## TMED2 RNP24 in Bos taurus [C3V9V7]

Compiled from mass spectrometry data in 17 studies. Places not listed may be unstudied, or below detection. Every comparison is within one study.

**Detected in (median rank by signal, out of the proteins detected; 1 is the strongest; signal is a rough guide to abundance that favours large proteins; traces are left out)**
myoblasts | #130 of 4800 (1 study)
4-6 cell embryo | #210 of 1600 (1 study)
embryo | #230 of 1700 (1 study)
8-12 cell embryo | #230 of 1600 (1 study)
granulosa cells | #700 of 4100 (1 study)
anterior pituitary | #690 of 3800 (1 study)
cumulus cells | #640 of 2100 (1 study)
blastocyst | #660 of 2200 (2 studies, 350 to 970)
kidney | #1100 of 5200 (1 study)
endometrial epithelial cells | #610 of 1700 (1 study)
testis | #1200 of 4400 (1 study)
corpus luteum | #760 of 1700 (1 study)
arcuate nucleus | #1200 of 4300 (1 study)
milk somatic cells | #740 of 1500 (1 study)
rumen epithelium | #1200 of 3000 (1 study)
submandibular gland | #1700 of 3100 (1 study)

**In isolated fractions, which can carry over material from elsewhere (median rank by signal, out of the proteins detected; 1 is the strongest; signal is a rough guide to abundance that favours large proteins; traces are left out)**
heart, mitochondria | #740 of 3500 (1 study)
rod outer segments, membranes | #730 of 2900 (1 study)